Title: Bacterioferritin BfrA (bfr) in Mycobacterium tuberculosis

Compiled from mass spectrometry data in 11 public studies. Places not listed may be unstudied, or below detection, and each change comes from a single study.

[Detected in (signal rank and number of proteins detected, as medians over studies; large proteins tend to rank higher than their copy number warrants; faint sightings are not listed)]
cultured cells	no. 520 of 2100 (10 studies, middle half 240 to 890)

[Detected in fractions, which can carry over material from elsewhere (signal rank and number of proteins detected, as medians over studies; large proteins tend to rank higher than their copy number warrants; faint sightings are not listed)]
cultured cells, culture medium	no. 97 of 730 (1 study)

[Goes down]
culture filtrate of Mycobacterium tuberculosis clinical isolate S169 cultures; acid stress pH 4.5 vs pH 6.5: 17× (n=3)